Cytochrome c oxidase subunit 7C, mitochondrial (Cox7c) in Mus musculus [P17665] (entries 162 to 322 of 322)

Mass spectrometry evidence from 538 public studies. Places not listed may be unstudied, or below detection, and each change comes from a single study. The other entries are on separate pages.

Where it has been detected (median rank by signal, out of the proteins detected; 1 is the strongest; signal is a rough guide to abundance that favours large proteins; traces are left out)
preosteoclasts; #2500 of 5600 (1 study)
kidney glomerulus; #3200 of 8800 (1 study)
gastruloids; #2500 of 5000 (1 study)
NIH-3T3 cells; #2400 of 4900 (3 studies, 680 to 3400)
embryonic fibroblasts; #2800 of 6400 (11 studies, middle half 1600 to 3700)
MutuDC cells; #2900 of 6400 (1 study)
lung tumor; #2700 of 5500 (1 study)
LM3 cells; #2800 of 5800 (1 study)
posterior presomitic mesoderm; #3200 of 7400 (1 study)
osteoclasts; #2200 of 3500 (1 study)
blastocyst; #2500 of 4200 (1 study)
alveolar type 2 cells; #2400 of 3700 (1 study)
ML-1 cells; #3400 of 7000 (1 study)
cytotoxic T cells; #3300 of 6600 (5 studies, 2800 to 4400)
CGR8 cells; #3200 of 6000 (1 study)
colon (Mus musculus with Citrobacter rodentium); #2800 of 4700 (1 study)
forebrain; #3700 of 7600 (1 study)
E0771 cells; #3300 of 6000 (1 study)
lymph node T cells; #3600 of 7000 (1 study)
BV-2 cells; #3400 of 6200 (3 studies, 2000 to 4000)
muscle stem cells; #3300 of 5900 (2 studies, 2300 to 4300)
MH22a cells; #3400 of 6300 (1 study)
cortical cultures; #2800 of 4200 (1 study)
head; #3400 of 5800 (1 study)
skin fibroblasts; #3200 of 5400 (1 study)
spinal cord neural stem cells; #3200 of 5400 (1 study)
B cells; #3400 of 5500 (2 studies, 2200 to 4700)
N9 microglia; #3700 of 6300 (1 study)
dorsal root ganglion; #4300 of 7900 (3 studies, 590 to 4600)
BMA3.1A7 cells; #3600 of 5500 (1 study)
J774A.1 cells; #3900 of 5900 (1 study)
IMG microglial cells; #4500 of 7700 (2 studies, 4000 to 5000)
B16 cells; #3800 of 5600 (1 study)
NSC-34 cells; #4200 of 6300 (1 study)
spermatocytes; #4400 of 7000 (1 study)
B16-F10 cells; #4600 of 7400 (1 study)
cortical astrocytes; #4300 of 6500 (1 study)
Th2 cells; #4600 of 7200 (1 study)
lung fibroblasts; #4700 of 7100 (1 study)

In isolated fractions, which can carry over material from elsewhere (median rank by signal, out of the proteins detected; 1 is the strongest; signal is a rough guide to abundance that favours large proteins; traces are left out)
heart, amyloid fibrils; #17 of 310 (1 study)
striatum, synaptic membranes; #80 of 3000 (1 study)
brain, mitochondria; #79 of 1900 (1 study)
inferior colliculus, synaptosome-enriched P2 fraction; #140 of 4700 (1 study)
heart, mitochondria; #96 of 990 (12 studies, middle half 79 to 160)
skeletal muscle, soluble fraction; #180 of 3100 (1 study)
GT1-7 cells, light organelle pellet; #220 of 3500 (1 study)
GT1-7 cells, mitochondria; #230 of 3400 (1 study)
brain and spinal cord, myelin; #260 of 4400 (1 study)
brain microvessels, microvascular fragments; #460 of 9100 (1 study)
kidney tubular epithelial cells, mitochondria; #200 of 1400 (1 study)
spinal cord, insoluble fraction; #380 of 3800 (1 study)
heart, membranes; #390 of 3800 (2 studies, 110 to 680)
brown adipose tissue, mitochondria; #210 of 1000 (6 studies, 110 to 850)
small intestinal epithelial cells, membranes; #520 of 6400 (1 study)
mesothelial cells, membranes; #540 of 6000 (1 study)
bone marrow, membranes; #650 of 8500 (1 study)
striatum, synaptosomes; #650 of 7800 (1 study)
liver, nuclear extract; #650 of 6500 (1 study)
liver, mitochondria; #430 of 2400 (3 studies, 280 to 500)
hippocampus, autophagic vesicles; #420 of 1800 (1 study)
prefrontal cortex, synaptic membranes; #560 of 3100 (1 study)
gonadal white adipocytes, culture medium; #850 of 6900 (1 study)
cerebral cortex, synaptosomes; #940 of 8100 (1 study)
kidney, nuclear extract; #890 of 7200 (1 study)
hippocampus, synaptosomes; #890 of 6600 (2 studies, 700 to 1100)
cerebral cortex, synaptoneurosomes; #530 of 2300 (1 study)
liver, membranes; #770 of 3500 (1 study)
hepatic stellate cells, membranes; #940 of 3900 (1 study)
liver, cytoplasm; #1400 of 6600 (1 study)
cortical neuron soma, soma; #1600 of 5800 (1 study)
lung, nuclear extract; #1900 of 7400 (1 study)

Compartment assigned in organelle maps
mitochondrion; liver, E14TG2a cells

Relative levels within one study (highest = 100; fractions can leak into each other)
heart mitochondria 100, liver mitochondria 30, kidney mitochondria 27, brown adipose tissue mitochondria 22
right ventricle 100, left ventricle 18, left atrium 9, right atrium 9
heart 100, kidney 82, cerebellum 78, telencephalon 62, down to lung 27
microglia 100, BV-2 cells 20
heart 100, kidney 36, skeletal muscle 32, brain 30, down to spleen 5
dorsal spinal cord 100, dorsal root ganglion 55
fractions of neural stem cells: whole 100, nucleus 82, cytosol 39
fractions of 4T1 cells: blebbisomes 100, motile vesicles 81, 2800 g pellet 74, large extracellular vesicles 16, down to small extracellular vesicles 1

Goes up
50 uM H2O2 for 12 h vs untreated [mouse 661W photoreceptor-derived cells]: 1.5x (n=3)
8-cell embryo vs 4-cell embryo [mouse oocytes and preimplantation embryos]: quantified only in 8-cell (n=3)
activated vs naive [primary B cells from mouse lymph nodes]: 11x (n=3)
anti-CD40 (40 h) vs naive [B cells purified from lymph nodes of adult C57BL/6 mice]: 4x (n=3)
anti-CD40 + IL-4 (40 h) vs naive [B cells purified from lymph nodes of adult C57BL/6 mice]: 2.8x (n=3)
anti-IgM (40 h) vs naive [B cells purified from lymph nodes of adult C57BL/6 mice]: 5.8x (n=3)
anti-IgM + anti-CD40 (40 h) vs naive [B cells purified from lymph nodes of adult C57BL/6 mice]: 5.6x (n=3); this study has 2 more such comparisons
voluntary wheel running vs sedentary, male mice at ZT4 [biceps femoris muscle of young mice]: 1.9x (n=3)
4 weeks vs 1 week of age [brain of C57BL/6J mice]: 3.9x (n=9)
spared nerve injury vs sham, 14 days after surgery [L3-5 dorsal root ganglia of 4-week-old female mice]: 1.7x (n=5)
CYLD-deficient vs wild-type, day 3 of reprogramming [mouse embryonic fibroblasts and early iPSC colonies during reprogramming with Yamanaka factors]: 3.1x (n=3)
CYLD-deficient vs wild-type, day 4 of reprogramming [mouse embryonic fibroblasts and early iPSC colonies during reprogramming with Yamanaka factors]: 2.4x (n=3)
cycloheximide (12 h) vs untreated (12 h) [cultured early preimplantation embryos of mice]: 2.6x (n=2)
voluntary wheel running vs sedentary, male mice at ZT4 [gastrocnemius muscle of young mice]: 1.7x (n=3)
arachidonoyl-taurine vs arachidonic acid plus taurine [hepatocytes of mice]: 1.7x (n=5)
4 weeks vs 1 week of age [kidney of C57BL/6J mice]: 8.7x (n=10)
32 °C vs 37 °C, both in 350 mOsm/l medium [quiescent primary lung fibroblasts from mice, grown to confluence in culture]: 1.6x (n=2)
Ndufs4 knockout vs non-targeting control [allograft tumors of mouse melanoma cells grown in C57BL/6 mice]: 1.3x (n=4)
APP NL-G-F knock-in vs wild type, 12 months old [CD11b-positive microglia isolated from cerebrum of mice]: 2.2x (n=3)
4 weeks vs 1 week of age [spleen of C57BL/6J mice]: 2x (n=10)
cold (5 °C) vs thermoneutral (30 °C), 3 weeks [subcutaneous white adipose tissue of male C57BL/6J mice]: 4.5x (n=5)
smooth muscle-specific LRP1 knockout vs wild type [superior mesenteric artery of 14-week-old mice]: quantified only in LRP1 knockout (n=4)

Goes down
high-fat diet vs regular chow diet, 3 months [aorta of Ldlr-deficient mice]: 2.2x (n=4)
TLR9 ligand added vs none, in wild-type B cells stimulated with anti-IgM and anti-CD40 [splenic CD23+ B cells from mice, purified and stimulated in vitro]: 1.3x (n=4)
TLR9 ligand added vs none, in Rock1 knockout B cells stimulated with anti-IgM and anti-CD40 [splenic CD23+ B cells from mice, purified and stimulated in vitro]: 1.4x (n=4)
cold (6 °C) for 7 days vs thermoneutrality (30 °C) [crude mitochondrial fraction from brown adipose tissue of adult mice]: 2.1x (n=3)
germline Ucp1 knockout vs wild type [brown adipose tissue of adult mice]: 2.6x (n=8)
12 weeks high-fat diet vs chow diet, in wild type [brown adipose tissue of mice]: 1.7x (n=4)
FOXK1 overexpression vs empty vector, both activated with CD3/CD28 for 48 h [primary CD4+ T cells from mice transduced with a Foxk1 vector vs primary CD4+ T cells from mice transduced with an empty vector]: 3.7x (n=4)
CD3/CD28 stimulation for 48 h vs not stimulated, Foxk1 knockout [CD8+ T cells from wild-type mice]: 3.5x (n=4)
wild-type C. rodentium-attached cells (6 dpi) vs uninfected [EpCAM+ colonic epithelial cells sorted from distal colon of C57BL/6 mice]: 1.5x (n=3)
CRM12 C. rodentium-attached cells (6 dpi) vs uninfected [EpCAM+ colonic epithelial cells sorted from distal colon of C57BL/6 mice]: 1.4x (n=3)
Usp30 knockout vs wild type, IL-2 maintained [in vitro activated cytotoxic T lymphocytes from mouse, maintained in IL-2]: 8.2x (n=4)
Usp30 knockout vs wild type, both restimulated with anti-CD3 for 4.5 h [in vitro activated cytotoxic T lymphocytes from mouse, maintained in IL-2]: 4.5x (n=4)
Usp30 knockout vs wild type, both restimulated with anti-CD3 for 4.5 h plus cycloheximide [in vitro activated cytotoxic T lymphocytes from mouse, maintained in IL-2]: 18x (n=4)
day 3 vs day 0 of reprogramming, wild-type [mouse embryonic fibroblasts and early iPSC colonies during reprogramming with Yamanaka factors]: 2.2x (n=3)
Ctu1 knockout vs control, both with 50 nM rapamycin [mouse EPP2 pancreatic cancer cells with doxycycline-induced Cas9]: 1.6x (n=5)
Elp3 knockout vs control, both with 50 nM rapamycin [mouse EPP2 pancreatic cancer cells with doxycycline-induced Cas9]: 1.6x (n=5)
50 nM rapamycin (40 h) vs DMSO in Elp3 knockout cells [mouse EPP2 pancreatic cancer cells with doxycycline-induced Cas9]: 1.5x (n=5)
48 h vs 0 h [mouse embryonic stem cell-derived gastruloids]: 1.5x (n=3)
Ssbp1 knockout vs control [ultrapure mitochondria isolated from hearts of 17-week-old mice]: 3.9x (n=5)
heterozygous Chchd10 mutant knock-in vs wild type [heart tissue of mice]: 2.8x (n=4)
cardiac-specific Cox10 knockout vs wild type [heart of young mice]: 14x (n=5)
Polrmt knockout vs control [Percoll-purified mitochondria from hearts of mice]: 6.9x (n=9)
Tfam knockout vs control [Percoll-purified mitochondria from hearts of mice]: 18x (n=2)
Mterf4 knockout vs control [Percoll-purified mitochondria from hearts of mice]: 37x (n=4)
Lrpprc knockout vs control [Percoll-purified mitochondria from hearts of mice]: 27x (n=3); this study has 2 more such comparisons
wild-type Citrobacter rodentium infection vs uninfected [intestinal epithelial cells isolated from the colon of mice]: 1.6x (n=2)
unilateral ureteral obstruction vs sham operation [kidney of adult mice]: 2.1x (n=5)
DEN-induced tumor vs nontumor tissue of DEN-treated mice [mitochondria isolated from liver of adult C3H/HeJ mice]: 2.1x (n=9)
MYC-driven hepatocellular carcinoma (MYC on) vs normal liver (MYC off) [liver of LAP-tTA/tetO-MYC mice]: 2.6x (n=9)
IMT vs vehicle, both on a chow diet [liver tissue of adult male C57BL/6N mice on a chow diet]: 3.5x (n=3)
IMT vs vehicle, both on a high-fat diet [liver tissue of adult male C57BL/6N mice on a high-fat diet]: 3.6x (n=3)
IMT vs vehicle, both on a chow diet [ultrapure mitochondria isolated from liver of adult male C57BL/6N mice on a chow diet]: 3.2x (n=3)
IMT vs vehicle, both on a high-fat diet [ultrapure mitochondria isolated from liver of adult male C57BL/6N mice on a high-fat diet]: 3.6x (n=3)
HCC recurrence vs no recurrence [distant normal liver tissue of mice with hepatocellular carcinoma]: 1.7x (n=7)
Neisseria OMVs (50 µg/mL, 24 h) vs PBS [mouse macrophages in culture]: 1.8x (n=3)
tetrathiomolybdate (48 h) vs untreated [mouse EO771.ML1 mammary tumour cells]: 1.5x
postnatal day 15 vs day 10 [oocytes isolated from mouse ovaries]: 1.8x (n=6)
Mfn2 knockout vs control, at 8 weeks [YFP-high sorted Purkinje neurons of mice]: 2x (n=3)
Pkp2 conditional knockout vs control [right ventricle of mice]: 1.9x (n=5)
high-pain neuromas vs uninjured intact nerves [sciatic nerve tissue of adult mice]: 1.4x (n=6)
CAG-TFAM overexpression vs control [skeletal muscle of C57BL/6N mice]: 3.7x (n=4)
zileuton vs vehicle gel, both with imiquimod [back skin of adult mice]: 1.8x (n=6)
PolgA mtDNA mutator vs wild type, both sedentary [striatum of 30-week-old male mice]: 1.4x (n=4)
proximal tubule megalin deletion vs Cre-negative control, before cardiac arrest and CPR [24 h urine collections from adult LRP2(fl/fl);apoE-Cre mice]: 3.3x (n=2)

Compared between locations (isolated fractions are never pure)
MoVes vs small EVs [extracellular vesicles from mouse 4T1 breast cancer cells]: 110x higher (n=3)
MoVes vs large EVs [extracellular vesicles from mouse 4T1 breast cancer cells]: 3.8x higher (n=3)
dorsal spinal cord vs dorsal root ganglia [Mus musculus]: 1.8x higher (n=6)
heart vs brown adipose tissue [Mus musculus mitochondria]: 5x higher (n=5)
heart vs skeletal muscle [Mus musculus]: 1.6x higher (n=4)
kidney vs brain [Mus musculus]: 1.7x higher (n=2)
kidney vs liver, ZT7 [Mus musculus nuclear extract]: 2.4x higher (n=3)
liver vs heart [Mus musculus mitochondria]: 3.4x lower (n=5)
liver vs kidney [Mus musculus]: 1.9x lower (n=4)
liver vs brain [Mus musculus]: 1.3x lower (n=2)
nucleus vs cytosol [mouse neural stem cells]: 2.1x higher (n=4)
right atrium vs right ventricle [heart tissue of mice]: 7.8x lower (n=3)
epithelial cell-enriched fraction vs whole jejunum tissue [Mus musculus]: 2.9x higher (n=9)
tendon vs central muscle [soleus muscle of mice, dissected into parts]: 2.6x lower (n=4)

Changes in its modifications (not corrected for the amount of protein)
S17 phosphorylation (P17665): long-acting glucagon analogue vs vehicle, chow diet [liver of mice]: 3x higher (n=4)